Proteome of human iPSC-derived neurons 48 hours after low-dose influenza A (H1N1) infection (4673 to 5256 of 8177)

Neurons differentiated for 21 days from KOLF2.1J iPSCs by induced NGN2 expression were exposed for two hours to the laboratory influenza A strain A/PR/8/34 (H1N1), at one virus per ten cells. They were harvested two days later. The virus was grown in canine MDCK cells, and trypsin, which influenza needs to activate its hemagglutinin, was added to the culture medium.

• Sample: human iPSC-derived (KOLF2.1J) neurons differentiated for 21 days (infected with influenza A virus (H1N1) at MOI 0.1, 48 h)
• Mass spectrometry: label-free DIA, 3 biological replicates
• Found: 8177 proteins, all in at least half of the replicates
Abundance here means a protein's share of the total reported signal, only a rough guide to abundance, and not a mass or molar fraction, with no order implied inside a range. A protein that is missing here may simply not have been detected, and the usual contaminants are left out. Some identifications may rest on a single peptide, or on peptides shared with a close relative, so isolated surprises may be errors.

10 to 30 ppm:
gene,protein name
AAR2,Protein AAR2 homolog
ABCC4,ATP-binding cassette sub-family C member 4
ABLIM3,Actin-binding LIM protein 3
ABTB3,Ankyrin repeat- and BTB/POZ domain-containing protein 3
ACADS,"Short-chain specific acyl-CoA dehydrogenase, mitochondrial"
ACOX3,Peroxisomal acyl-coenzyme A oxidase 3
AKAP17A,A-kinase anchor protein 17A
AKR1B15/AKR1B10,Aldo-keto reductase family 1 member B15
AKTIP,AKT-interacting protein
ALG8,"Dolichyl pyrophosphate Glc1Man9GlcNAc2 alpha-1,3-glucosyltransferase"
AMIGO1,Amphoterin-induced protein 1
ANK1,Ankyrin-1
ARFGAP3,ADP-ribosylation factor GTPase-activating protein 3
ARID3A,AT-rich interactive domain-containing protein 3A
ASF1A,Histone chaperone ASF1A
ASTN2,Astrotactin-2
BCL2L1,Bcl-2-like protein 1
BMPR2,Bone morphogenetic protein receptor type-2
C11orf98,Uncharacterized protein C11orf98
C2CD2,C2 domain-containing protein 2
C7orf25,UPF0415 protein C7orf25
CA11,Carbonic anhydrase-related protein 11
CASP9,Caspase-9
CDK2,Cyclin-dependent kinase 2
CEND1,Cell cycle exit and neuronal differentiation protein 1
CERS2,Ceramide synthase 2
CHKB,Choline/ethanolamine kinase
CHL1,Neural cell adhesion molecule L1-like protein
CLN5,Bis(monoacylglycero)phosphate synthase CLN5
CMPK2,"UMP-CMP kinase 2, mitochondrial"
CNOT6,CCR4-NOT transcription complex subunit 6
COG8,Conserved oligomeric Golgi complex subunit 8
COX15,Heme A synthase COX15
COX18,"Cytochrome c oxidase assembly protein COX18, mitochondrial"
CRELD1,Protein disulfide isomerase CRELD1
CTSZ,Cathepsin Z
CYBC1,Cytochrome b-245 chaperone 1
CYTH1,Cytohesin-1
DAG1,Dystroglycan 1
DCUN1D3,DCN1-like protein 3
DDX3Y,ATP-dependent RNA helicase DDX3Y
DDX41,Probable ATP-dependent RNA helicase DDX41
DDX54,ATP-dependent RNA helicase DDX54
DDX56,Probable ATP-dependent RNA helicase DDX56
DGKA,Diacylglycerol kinase alpha
DHPS,Deoxyhypusine synthase
DKK3,Dickkopf-related protein 3
DNAJC16,DnaJ homolog subfamily C member 16
DNAJC17,DnaJ homolog subfamily C member 17
DNAJC30,"DnaJ homolog subfamily C member 30, mitochondrial"
DOC2B,Double C2-like domain-containing protein beta
DPY19L3,Protein C-mannosyl-transferase DPY19L3
EBNA1BP2,Probable rRNA-processing protein EBP2
ECI2,Enoyl-CoA delta isomerase 2
EDEM3,ER degradation-enhancing alpha-mannosidase-like protein 3
ELAPOR1,Endosome/lysosome-associated apoptosis and autophagy regulator 1
ENDOG,"Endonuclease G, mitochondrial"
EPM2A,Laforin
EXOSC6,Exosome complex component MTR3
EXOSC7,Exosome complex component RRP42
EXT2,Exostosin-2
EXTL3,Exostosin-like 3
FBXW11,F-box/WD repeat-containing protein 11
FGD1,"FYVE, RhoGEF and PH domain-containing protein 1"
FTL,Ferritin light chain
GAB2,GRB2-associated-binding protein 2
GDNF,Glial cell line-derived neurotrophic factor
GDPD5,Glycerophosphodiester phosphodiesterase domain-containing protein 5
GNPDA2,Glucosamine-6-phosphate deaminase 2
GOLGA8B/GOLGA8A,Golgin subfamily A member 8B
GOLGB1,Golgin subfamily B member 1
GRIK3,"Glutamate receptor ionotropic, kainate 3"
GRK6,G protein-coupled receptor kinase 6
HEATR6,HEAT repeat-containing protein 6
HEBP1,Heme-binding protein 1
HK2,Hexokinase-2
HSDL2,Hydroxysteroid dehydrogenase-like protein 2
HSPA1B/HSPA1L/HSPA1A,Heat shock 70 kDa protein 1B
ICA1L,Islet cell autoantigen 1-like protein
ICMT,Protein-S-isoprenylcysteine O-methyltransferase
IFT140,Intraflagellar transport protein 140 homolog
INPP4B,Inositol polyphosphate 4-phosphatase type II
INTS1,Integrator complex subunit 1
INTS13,Integrator complex subunit 13
INTS7,Integrator complex subunit 7
IQGAP2,Ras GTPase-activating-like protein IQGAP2
IRF2BP1,Interferon regulatory factor 2-binding protein 1
IVNS1ABP,Influenza virus NS1A-binding protein
KCND3,A-type voltage-gated potassium channel KCND3
KDELR2,ER lumen protein-retaining receptor 2
KEAP1,Kelch-like ECH-associated protein 1
KIAA1586,E3 SUMO-protein ligase KIAA1586
LEPROTL1,Leptin receptor overlapping transcript-like 1
LHFPL2,LHFPL tetraspan subfamily member 2 protein
LONP2,"Lon protease homolog 2, peroxisomal"
LRRC41,Leucine-rich repeat-containing protein 41
LYRM1,LYR motif-containing protein 1
LYST,Lysosomal-trafficking regulator
MAD1L1,Mitotic spindle assembly checkpoint protein MAD1
MAD2L2,Mitotic spindle assembly checkpoint protein MAD2B
MAN1B1,"Endoplasmic reticulum mannosyl-oligosaccharide 1,2-alpha-mannosidase"
MAP4K3,Mitogen-activated protein kinase kinase kinase kinase 3
MDC1,Mediator of DNA damage checkpoint protein 1
MED1,Mediator of RNA polymerase II transcription subunit 1
MED16,Mediator of RNA polymerase II transcription subunit 16
MED24,Mediator of RNA polymerase II transcription subunit 24
MIA3,Transport and Golgi organization protein 1 homolog
MINDY1,Ubiquitin carboxyl-terminal hydrolase MINDY-1
MLF2,Myeloid leukemia factor 2
MMAA,"Methylmalonic aciduria type A protein, mitochondrial"
MOCS2,Molybdopterin synthase sulfur carrier subunit
MON1A,Vacuolar fusion protein MON1 homolog A
MORC3,MORC family CW-type zinc finger protein 3
MPHOSPH10,U3 small nucleolar ribonucleoprotein protein MPP10
MPV17L2,Mpv17-like protein 2
MRI1,Methylthioribose-1-phosphate isomerase
MRM3,"rRNA methyltransferase 3, mitochondrial"
MT-ND6,NADH-ubiquinone oxidoreductase chain 6
MTARC1,Mitochondrial amidoxime-reducing component 1
MTCL2,Microtubule cross-linking factor 2
MYO9A,Unconventional myosin-IXa
NAA16,"N-alpha-acetyltransferase 16, NatA auxiliary subunit"
NCAPD2,Condensin complex subunit 1
NDUFAF1,"Complex I intermediate-associated protein 30, mitochondrial"
NDUFAF7,"Protein arginine methyltransferase NDUFAF7, mitochondrial"
NKRF,NF-kappa-B-repressing factor
NKX6-1,Homeobox protein Nkx-6.1
NOL4L,Nucleolar protein 4-like
NRF1,Nuclear respiratory factor 1
NRSN2,Neurensin-2
NTRK1,High affinity nerve growth factor receptor
NUP35,Nucleoporin NUP35
NYAP1,Neuronal tyrosine-phosphorylated phosphoinositide-3-kinase adapter 1
OTULINL,Inactive ubiquitin thioesterase OTULINL
PAXBP1,PAX3- and PAX7-binding protein 1
PCSK2,Neuroendocrine convertase 2
PDIA5,Protein disulfide-isomerase A5
PEX14,Peroxisomal membrane protein PEX14
PHETA1,Sesquipedalian-1
PHKA2,"Phosphorylase b kinase regulatory subunit alpha, liver isoform"
PHOX2A/PHOX2B,Paired mesoderm homeobox protein 2A
PHRF1,PHD and RING finger domain-containing protein 1
PNKD,Probable thioesterase PNKD
POLD1,DNA polymerase delta catalytic subunit
POLG2,DNA polymerase subunit gamma-2
POLR3F,DNA-directed RNA polymerase III subunit RPC6
PRPF40B,Pre-mRNA-processing factor 40 homolog B
PTPRN2,Receptor-type tyrosine-protein phosphatase N2
PURB,Transcriptional regulator protein Pur-beta
QRSL1,"Glutamyl-tRNA(Gln) amidotransferase subunit A, mitochondrial"
QSOX2,Sulfhydryl oxidase 2
RASSF2,Ras association domain-containing protein 2
RCE1,CAAX prenyl protease 2
RCOR3,REST corepressor 3
RFC2,Replication factor C subunit 2
RNF31,E3 ubiquitin-protein ligase RNF31
RNF40,E3 ubiquitin-protein ligase BRE1B
RRBP1,Ribosome-binding protein 1
RRP1,Ribosomal RNA processing protein 1 homolog A
RRP9,U3 small nucleolar RNA-interacting protein 2
SAMD4B,Protein Smaug homolog 2
SANBR,SANT and BTB domain regulator of class switch recombination
SAT2,Thialysine N-epsilon-acetyltransferase
SCAF1,"Splicing factor, arginine/serine-rich 19"
SCPEP1,Retinoid-inducible serine carboxypeptidase
SDC1,Syndecan-1
SEMA4G,Semaphorin-4G
SERINC5,Serine incorporator 5
SETDB1,Histone-lysine N-methyltransferase SETDB1
SF3B4,Splicing factor 3B subunit 4
SGTB,Small glutamine-rich tetratricopeptide repeat-containing protein beta
SH3GL3,Endophilin-A3
SH3PXD2A,SH3 and PX domain-containing protein 2A
SHC2,SHC-transforming protein 2
SIAE,Sialate O-acetylesterase
SLC25A53,Solute carrier family 25 member 53
SLC35B2,Adenosine 3'-phospho 5'-phosphosulfate transporter 1
SLC35E1,Solute carrier family 35 member E1
SLC35E2B,Solute carrier family 35 member E2B
SLC36A1,Proton-coupled amino acid transporter 1
SLC6A17,Sodium-dependent neutral amino acid transporter SLC6A17
SLC6A6,Sodium- and chloride-dependent taurine transporter
SLC7A3,Cationic amino acid transporter 3
SMNDC1,Survival of motor neuron-related-splicing factor 30
SMUG1,Single-strand selective monofunctional uracil DNA glycosylase
SNAP47,Synaptosomal-associated protein 47
SPTBN4,"Spectrin beta chain, non-erythrocytic 4"
SRCAP,Helicase SRCAP
STAM2,Signal transducing adapter molecule 2
STX17,Syntaxin-17
SUCLG2,"Succinate--CoA ligase [GDP-forming] subunit beta, mitochondrial"
TAPT1,Transmembrane anterior posterior transformation protein 1 homolog
TDP1,Tyrosyl-DNA phosphodiesterase 1
TFIP11,Tuftelin-interacting protein 11
TMEM109,Voltage-gated monoatomic cation channel TMEM109
TMEM164,Transmembrane protein 164
TMEM231,Transmembrane protein 231
TNS1,Tensin-1
TPST1,Protein-tyrosine sulfotransferase 1
TRAFD1,TRAF-type zinc finger domain-containing protein 1
TRAPPC13,Trafficking protein particle complex subunit 13
TRIM27,Zinc finger protein RFP
TRPT1,tRNA 2'-phosphotransferase 1
TSR1,Pre-rRNA-processing protein TSR1 homolog
TTC39C,Tetratricopeptide repeat protein 39C
TXLNG,Gamma-taxilin
UBAC1,Ubiquitin-associated domain-containing protein 1
UBR2,E3 ubiquitin-protein ligase UBR2
UBXN2B,UBX domain-containing protein 2B
UPRT,Uracil phosphoribosyltransferase homolog
USE1,Vesicle transport protein USE1
USP19,Ubiquitin carboxyl-terminal hydrolase 19
USP34,Ubiquitin carboxyl-terminal hydrolase 34
UTP15,U3 small nucleolar RNA-associated protein 15 homolog
WDR12,Ribosome biogenesis protein WDR12
WDR3,WD repeat-containing protein 3
WDR43,WD repeat-containing protein 43
WDR75,WD repeat-containing protein 75
XPO6,Exportin-6
YEATS4,YEATS domain-containing protein 4
YES1,Tyrosine-protein kinase Yes
YJU2,Splicing factor YJU2
YY2/YY1,Transcription factor YY2
ZC3H14,Zinc finger CCCH domain-containing protein 14
ZC3H7A,Zinc finger CCCH domain-containing protein 7A
ZDHHC3,Palmitoyltransferase ZDHHC3
ZFYVE19,Abscission/NoCut checkpoint regulator
ZMYM4,Zinc finger MYM-type protein 4
ZNF346,Zinc finger protein 346

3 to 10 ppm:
gene,protein name
ABCB8,Mitochondrial potassium channel ATP-binding subunit
ABHD13,Protein ABHD13
ACTMAP,Actin maturation protease
ACVR1,Activin receptor type-1
ADARB1,Double-stranded RNA-specific editase 1
AFG2A,ATPase family gene 2 protein homolog A
AGO3,Protein argonaute-3
AKAP8,A-kinase anchor protein 8
ALG6,"Dolichyl pyrophosphate Man9GlcNAc2 alpha-1,3-glucosyltransferase"
AMDHD2,N-acetylglucosamine-6-phosphate deacetylase
APAF1,Apoptotic protease-activating factor 1
ARFIP1,Arfaptin-1
ARHGAP36,Rho GTPase-activating protein 36
ARHGEF17,Rho guanine nucleotide exchange factor 17
ARHGEF6,Rho guanine nucleotide exchange factor 6
ARID2,AT-rich interactive domain-containing protein 2
ATAD2B,ATPase family AAA domain-containing protein 2B
ATAD3B,ATPase family AAA domain-containing protein 3B
ATG2A,Autophagy-related protein 2 homolog A
ATP11B,Phospholipid-transporting ATPase IF
AVEN,Cell death regulator Aven
BAG2,BAG family molecular chaperone regulator 2
BCKDK,Branched-chain alpha-ketoacid dehydrogenase kinase
BIRC2,Baculoviral IAP repeat-containing protein 2
BLTP3B,Bridge-like lipid transfer protein family member 3B
BORCS5,BLOC-1-related complex subunit 5
BRAT1,Integrator complex assembly factor BRAT1
BRD1,Bromodomain-containing protein 1
C17orf75,Protein Njmu-R1
C6orf136,Uncharacterized protein C6orf136
CACNG2,Voltage-dependent calcium channel gamma-2 subunit
CAMK1,Calcium/calmodulin-dependent protein kinase type 1
CAMKMT,Calmodulin-lysine N-methyltransferase
CBX8,Chromobox protein homolog 8
CCDC9,Coiled-coil domain-containing protein 9
CHCHD1,Small ribosomal subunit protein mS37
CHD3,Chromodomain-helicase-DNA-binding protein 3
CHODL,Chondrolectin
CHRNA3,Neuronal acetylcholine receptor subunit alpha-3
CIAO3,Cytosolic iron-sulfur assembly component 3
CLCC1,Chloride channel CLIC-like protein 1
CLU,Clusterin
CLYBL,"Citramalyl-CoA lyase, mitochondrial"
CMBL,Carboxymethylenebutenolidase homolog
CNNM4,Metal transporter CNNM4
COMMD7,COMM domain-containing protein 7
COQ3,"Ubiquinone biosynthesis O-methyltransferase, mitochondrial"
COQ8A,"Atypical kinase COQ8A, mitochondrial"
COQ9,"Ubiquinone biosynthesis protein COQ9, mitochondrial"
COX11,"Cytochrome c oxidase assembly protein COX11, mitochondrial"
CPNE5/CPNE8,Copine-5
CREBBP,CREB-binding protein
CTDP1,RNA polymerase II subunit A C-terminal domain phosphatase
CUEDC1,CUE domain-containing protein 1
CWC22,Pre-mRNA-splicing factor CWC22 homolog
CYB5A,Cytochrome b5
CYP20A1,Cytochrome P450 20A1
DCAF1,DDB1- and CUL4-associated factor 1
DCAF13,DDB1- and CUL4-associated factor 13
DCP1B,mRNA-decapping enzyme 1B
DECR2,"Peroxisomal 2,4-dienoyl-CoA reductase [(3E)-enoyl-CoA-producing]"
DFFA,DNA fragmentation factor subunit alpha
DGAT1,Diacylglycerol O-acyltransferase 1
DHX38,Pre-mRNA-splicing factor ATP-dependent RNA helicase PRP16
DLL3,Delta-like protein 3
DNAAF5,Dynein axonemal assembly factor 5
DNAJC2,DnaJ homolog subfamily C member 2
DNAJC3,DnaJ homolog subfamily C member 3
DPAGT1,UDP-N-acetylglucosamine--dolichyl-phosphate N-acetylglucosaminephosphotransferase
DPF1,Zinc finger protein neuro-d4
DPH1,2-(3-amino-3-carboxypropyl)histidine synthase subunit 1
DPH2,2-(3-amino-3-carboxypropyl)histidine synthase subunit 2
DPP10,Inactive dipeptidyl peptidase 10
DTD2,D-aminoacyl-tRNA deacylase 2
DVL2/DVL3,Segment polarity protein dishevelled homolog DVL-2
DYNC2H1,Cytoplasmic dynein 2 heavy chain 1
EED,Polycomb protein EED
EGFLAM,Pikachurin
EHMT2,Histone-lysine N-methyltransferase EHMT2
EIF2AK4,eIF-2-alpha kinase GCN2
ENPP4,Bis(5'-adenosyl)-triphosphatase ENPP4
ENTPD6,Ectonucleoside triphosphate diphosphohydrolase 6
EPB41L5,Band 4.1-like protein 5
ERCC4,DNA repair endonuclease XPF
ETFRF1,Electron transfer flavoprotein regulatory factor 1
EXOC6,Exocyst complex component 6
F8A1,40-kDa huntingtin-associated protein
FAAP100,Fanconi anemia core complex-associated protein 100
FAM110B,Protein FAM110B
FAM118B,Protein FAM118B
FAM171A1,Protein FAM171A1
FAM234A,Protein FAM234A
FAR1,Fatty acyl-CoA reductase 1
FASTKD1,"FAST kinase domain-containing protein 1, mitochondrial"
FAT1,Protocadherin Fat 1
FAXC,Failed axon connections homolog
FBXO3,F-box only protein 3
FHIP1B,FHF complex subunit HOOK-interacting protein 1B
FKBP1B,Peptidyl-prolyl cis-trans isomerase FKBP1B
FLCN,Folliculin
FNBP4,Formin-binding protein 4
FPGT,Fucose-1-phosphate guanylyltransferase
FRYL,Protein furry homolog-like
FUT11,GDP-fucose protein O-fucosyltransferase 4
FZD3,Frizzled-3
GARNL3,GTPase-activating Rap/Ran-GAP domain-like protein 3
GATAD2A,Transcriptional repressor p66-alpha
GATAD2B,Transcriptional repressor p66-beta
GCLM,Glutamate--cysteine ligase regulatory subunit
GFRA1,GDNF family receptor alpha-1
GNB1L,Guanine nucleotide-binding protein subunit beta-like protein 1
GOSR1,Golgi SNAP receptor complex member 1
GRK4,G protein-coupled receptor kinase 4
GRM3,Metabotropic glutamate receptor 3
GRM8/GRM7,Metabotropic glutamate receptor 8
GRPEL2,"GrpE protein homolog 2, mitochondrial"
GSTCD,Glutathione S-transferase C-terminal domain-containing protein
GTF2E1,General transcription factor IIE subunit 1
GUCY1A1,Guanylate cyclase soluble subunit alpha-1
GUSB,Beta-glucuronidase
HDAC1,Histone deacetylase 1
HLA-B/HLA-A,"HLA class I histocompatibility antigen, B alpha chain"
HMCES,Abasic site processing protein HMCES
HPCAL4,Hippocalcin-like protein 4
IFT122,Intraflagellar transport protein 122 homolog
IGSF21,Immunoglobulin superfamily member 21
INPP5K,Inositol polyphosphate 5-phosphatase K
INTS2,Integrator complex subunit 2
INTS5,Integrator complex subunit 5
IRAK1,Interleukin-1 receptor-associated kinase 1
ISCU,Iron-sulfur cluster assembly enzyme ISCU
ITGA6,Integrin alpha-6
KAT7,Histone acetyltransferase KAT7
KCNB2/KCNB1,Potassium voltage-gated channel subfamily B member 2
KCND2,A-type voltage-gated potassium channel KCND2
KCTD8,BTB/POZ domain-containing protein KCTD8
KHDRBS2,"KH domain-containing, RNA-binding, signal transduction-associated protein 2"
KIAA1191,Putative monooxygenase p33MONOX
KLHDC8B,Kelch domain-containing protein 8B
LAMB1,Laminin subunit beta-1
LAMTOR1,Ragulator complex protein LAMTOR1
LARP4,La-related protein 4
LDLR,Low-density lipoprotein receptor
LHFPL6,LHFPL tetraspan subfamily member 6 protein
LIMD2,LIM domain-containing protein 2
LIPE,Hormone-sensitive lipase
LMO3,LIM domain only protein 3
LRBA,Lipopolysaccharide-responsive and beige-like anchor protein
LYRM4,LYR motif-containing protein 4
MAD2L1,Mitotic spindle assembly checkpoint protein MAD2A
MAGT1,Dolichyl-diphosphooligosaccharide--protein glycosyltransferase subunit MAGT1
MALT1,Mucosa-associated lymphoid tissue lymphoma translocation protein 1
MANEAL,"Glycoprotein endo-alpha-1,2-mannosidase-like protein"
MAPK14,Mitogen-activated protein kinase 14
MAPKAPK2,MAP kinase-activated protein kinase 2
MAU2,MAU2 chromatid cohesion factor homolog
MCMBP,Mini-chromosome maintenance complex-binding protein
MED23,Mediator of RNA polymerase II transcription subunit 23
MED27,Mediator of RNA polymerase II transcription subunit 27
MEN1,Menin
MEPCE,7SK snRNA methylphosphate capping enzyme
METTL16,RNA N(6)-adenosine-methyltransferase METTL16
MGAT2,"Alpha-1,6-mannosyl-glycoprotein 2-beta-N-acetylglucosaminyltransferase"
MIPEP,Mitochondrial intermediate peptidase
MIX23,Protein MIX23
MKS1,Tectonic-like complex member MKS1
MLH1,DNA mismatch repair protein Mlh1
MLST8,Target of rapamycin complex subunit LST8
MMTAG2,Multiple myeloma tumor-associated protein 2
MPG,DNA-3-methyladenine glycosylase
MPHOSPH8,M-phase phosphoprotein 8
MPV17,Mitochondrial inner membrane protein Mpv17
MRPL33,Large ribosomal subunit protein bL33m
MRPL35,Large ribosomal subunit protein bL35m
MSANTD2,Myb/SANT-like DNA-binding domain-containing protein 2
MT-CO3,Cytochrome c oxidase subunit 3
MTMR12,Myotubularin-related protein 12
MYL6B,Myosin light chain 6B
NBN,Nibrin
NCBP2AS2,Protein NCBP2AS2
NCOA2,Nuclear receptor coactivator 2
NDEL1,Nuclear distribution protein nudE-like 1
NDUFAF6,"NADH dehydrogenase (ubiquinone) complex I, assembly factor 6"
NEUROG2,Neurogenin-2
NFKB1,Nuclear factor NF-kappa-B p105 subunit
NKAIN1,Sodium/potassium-transporting ATPase subunit beta-1-interacting protein 1
NME4,"Nucleoside diphosphate kinase, mitochondrial"
NME6,Nucleoside diphosphate kinase 6
NMNAT1,Nicotinamide/nicotinic acid mononucleotide adenylyltransferase 1
NMT2,Glycylpeptide N-tetradecanoyltransferase 2
NOC4L,Nucleolar complex protein 4 homolog
NOL10,Nucleolar protein 10
NOL11,Nucleolar protein 11
NOP16,Nucleolar protein 16
NSD3,Histone-lysine N-methyltransferase NSD3
NSG2,Neuronal vesicle trafficking-associated protein 2
NTHL1,Endonuclease III-like protein 1
NUDT1,Oxidized purine nucleoside triphosphate hydrolase
NUDT15,Nucleotide triphosphate diphosphatase NUDT15
NUDT9,"ADP-ribose pyrophosphatase, mitochondrial"
OGFOD1,Prolyl 3-hydroxylase OGFOD1
OPHN1,Oligophrenin-1
ORC3,Origin recognition complex subunit 3
ORC4,Origin recognition complex subunit 4
ORC5,Origin recognition complex subunit 5
ORMDL3,ORM1-like protein 3
OXNAD1,Oxidoreductase NAD-binding domain-containing protein 1
P4HA1,Prolyl 4-hydroxylase subunit alpha-1
PALM3,Paralemmin-3
PARD6G,Partitioning defective 6 homolog gamma
PARS2,"Probable proline--tRNA ligase, mitochondrial"
PARVA/PARVB,Alpha-parvin
PCDHA6/PCDHA8,Protocadherin alpha-6
PCTP,Phosphatidylcholine transfer protein
PEDS1,Plasmanylethanolamine desaturase 1
PELI1,E3 ubiquitin-protein ligase pellino homolog 1
PFKFB2,"6-phosphofructo-2-kinase/fructose-2,6-bisphosphatase 2"
PHF2,Lysine-specific demethylase PHF2
PHF23,PHD finger protein 23
PI4KB,Phosphatidylinositol 4-kinase beta
PIH1D1,PIH1 domain-containing protein 1
PIK3R2,Phosphatidylinositol 3-kinase regulatory subunit beta
PIKFYVE,1-phosphatidylinositol 3-phosphate 5-kinase
PISD,"Phosphatidylserine decarboxylase proenzyme, mitochondrial"
PLPPR4,Phospholipid phosphatase-related protein type 4
POFUT2,GDP-fucose protein O-fucosyltransferase 2
POGLUT2,Protein O-glucosyltransferase 2
POLD2,DNA polymerase delta subunit 2
POLR1G,DNA-directed RNA polymerase I subunit RPA34
POP4,Ribonuclease P protein subunit p29
POP7,Ribonuclease P protein subunit p20
PORCN,Protein-serine O-palmitoleoyltransferase porcupine
PPFIBP1/PPFIBP2,Liprin-beta-1
PPP1R14B,Protein phosphatase 1 regulatory subunit 14B
PPP1R16A,Protein phosphatase 1 regulatory subunit 16A
PPP1R17,Protein phosphatase 1 regulatory subunit 17
PPP1R3E,Protein phosphatase 1 regulatory subunit 3E
PPP2R1B,Serine/threonine-protein phosphatase 2A 65 kDa regulatory subunit A beta isoform
PPP4R2,Serine/threonine-protein phosphatase 4 regulatory subunit 2
PPWD1,Peptidylprolyl isomerase domain and WD repeat-containing protein 1
PREX1,"Phosphatidylinositol 3,4,5-trisphosphate-dependent Rac exchanger 1 protein"
PRICKLE2,Prickle-like protein 2
PRMT6,Protein arginine N-methyltransferase 6
PRMT8,Protein arginine N-methyltransferase 8
PRUNE2,Protein prune homolog 2
PTPRE,Receptor-type tyrosine-protein phosphatase epsilon
PTPRJ,Receptor-type tyrosine-protein phosphatase eta
PTPRU,Receptor-type tyrosine-protein phosphatase U
R3HCC1L,Coiled-coil domain-containing protein R3HCC1L
RAB13,Ras-related protein Rab-13
RABEP2,Rab GTPase-binding effector protein 2
RANBP17,Ran-binding protein 17
RAPGEF5,Rap guanine nucleotide exchange factor 5
RASA3,Ras GTPase-activating protein 3
RBBP6,E3 ubiquitin-protein ligase RBBP6
RBM27,RNA-binding protein 27
RBM28,RNA-binding protein 28
RBM34,RNA-binding protein 34
RBM45,RNA-binding protein 45
RC3H1,Roquin-1
RCAN3,Calcipressin-3
RELA,Transcription factor p65
RFC1,Replication factor C subunit 1
RIOK1,Serine/threonine-protein kinase RIO1
RMND5A,E3 ubiquitin-protein transferase RMND5A
RNF126,E3 ubiquitin-protein ligase RNF126
RNF150,RING finger protein 150
RNF152,E3 ubiquitin-protein ligase RNF152
RRAS,Ras-related protein R-Ras
SARAF,Store-operated calcium entry-associated regulatory factor
SBK1,Serine/threonine-protein kinase SBK1
SBNO1,Protein strawberry notch homolog 1
SDF2L1,Stromal cell-derived factor 2-like protein 1
SESN2/SESN3,Sestrin-2
SFXN4,Sideroflexin-4
SGF29,SAGA-associated factor 29
SGSM3,Small G protein signaling modulator 3
SIDT2,SID1 transmembrane family member 2
SIK3,Serine/threonine-protein kinase SIK3
SIN3B,Paired amphipathic helix protein Sin3b
SIPA1L3,Signal-induced proliferation-associated 1-like protein 3
SLC16A7,Monocarboxylate transporter 2
SLC17A5,Sialin
SLC20A2/SLC20A1,Sodium-dependent phosphate transporter 2
SLC25A26,Mitochondrial S-adenosylmethionine carrier protein
SLC25A27,Mitochondrial uncoupling protein 4
SLC25A33,Solute carrier family 25 member 33
SLC33A1,Acetyl-coenzyme A transporter 1
SLC37A3,Sugar phosphate exchanger 3
SLC4A1AP,Kanadaptin
SMC2,Structural maintenance of chromosomes protein 2
SMG5,Nonsense-mediated mRNA decay factor SMG5
SNAP29,Synaptosomal-associated protein 29
SPATS2,Spermatogenesis-associated serine-rich protein 2
SPPL2A,Signal peptide peptidase-like 2A
SPR,Sepiapterin reductase
SREBF2,Sterol regulatory element-binding protein 2
STAMBPL1,AMSH-like protease
STARD7,"StAR-related lipid transfer protein 7, mitochondrial"
STK38L,Serine/threonine-protein kinase 38-like
STX6,Syntaxin-6
STX8,Syntaxin-8
STXBP6,Syntaxin-binding protein 6
SURF2,Surfeit locus protein 2
TANGO6,Transport and Golgi organization protein 6 homolog
TATDN3,Deoxyribonuclease TATDN3
TBC1D9,TBC1 domain family member 9
TBPL2/TBP,TATA box-binding protein-like 2
TDP2,Tyrosyl-DNA phosphodiesterase 2
TDRD7,Tudor domain-containing protein 7
TENM3,Teneurin-3
THOC5,THO complex subunit 5
THOC7,THO complex subunit 7
TK2,"Thymidine kinase 2, mitochondrial"
TLN1,Talin-1
TM2D3,TM2 domain-containing protein 3
TMA16,Translation machinery-associated protein 16
TMEM106B,Transmembrane protein 106B
TMEM143,Transmembrane protein 143
TMEM259,Membralin
TMEM263,Transmembrane protein 263
TMOD3,Tropomodulin-3
TPGS1,Tubulin polyglutamylase complex subunit 1
TPGS2,Tubulin polyglutamylase complex subunit 2
TRMT1L,tRNA (guanine(27)-N(2))-dimethyltransferase
TSC22D1,TSC22 domain family protein 1
TSEN15,tRNA-splicing endonuclease subunit Sen15
TSPAN7,Tetraspanin-7
TSPY8/TSPY4/TSPY3/…,Testis-specific Y-encoded protein 8
TTBK2,Tau-tubulin kinase 2
TTC27,Tetratricopeptide repeat protein 27
TUB,Tubby protein homolog
TUBGCP4,Gamma-tubulin complex component 4
TVP23C/TVP23B,Golgi apparatus membrane protein TVP23 homolog C
TXN2,"Thioredoxin, mitochondrial"
TYW5,tRNA wybutosine-synthesizing protein 5
UBAC2,Ubiquitin-associated domain-containing protein 2
UBE2J1,Ubiquitin-conjugating enzyme E2 J1
UBR5,E3 ubiquitin-protein ligase UBR5
UHRF2,E3 ubiquitin-protein ligase UHRF2
URI1,Unconventional prefoldin RPB5 interactor 1
USP13,Ubiquitin carboxyl-terminal hydrolase 13
USP46,Ubiquitin carboxyl-terminal hydrolase 46
UTP18,U3 small nucleolar RNA-associated protein 18 homolog
UTP25,U3 small nucleolar RNA-associated protein 25 homolog
UTP3,Something about silencing protein 10
VARS2,"Valine--tRNA ligase, mitochondrial"
WDR46,WD repeat-containing protein 46
XPC,DNA repair protein complementing XP-C cells
ZBTB16,Zinc finger and BTB domain-containing protein 16
ZCCHC17,Zinc finger CCHC domain-containing protein 17
ZNF316,Zinc finger protein 316
ZNF445,Zinc finger protein 445
ZNF622,Cytoplasmic 60S subunit biogenesis factor ZNF622
ZNRF1,E3 ubiquitin-protein ligase ZNRF1